== Creatine phosphate ==

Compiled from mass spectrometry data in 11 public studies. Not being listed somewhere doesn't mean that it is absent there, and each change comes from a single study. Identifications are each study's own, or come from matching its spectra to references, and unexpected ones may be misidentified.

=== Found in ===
A549 cells (Homo sapiens): 2 studies
liver (Mus musculus): 2 studies
U2OS cells (Homo sapiens): 1 study
A549 cells (Homo sapiens with Rickettsia parkeri): 1 study
H1299 cells (Homo sapiens): 1 study
liver (Macaca fascicularis): 1 study
hepatic portal vein serum (Macaca fascicularis): 1 study
urine (Mus musculus with Anaerostipes sp.): 1 study
urine (Mus musculus with Citrobacter portucalensis): 1 study
extraocular muscle (Mus musculus): 1 study
quadriceps muscle (Mus musculus): 1 study
blood serum (Mus musculus): 1 study
lung tumor-derived cell lines (Mus musculus): 1 study
CD8+ T cells (Mus musculus): 1 study

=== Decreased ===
Pgd knockout vs Pgd flox/flox control, in activated splenic CD8+ T cells from mice, cultured 24 h with anti-CD3, anti-CD28 and IL-2: 2-fold (n=3)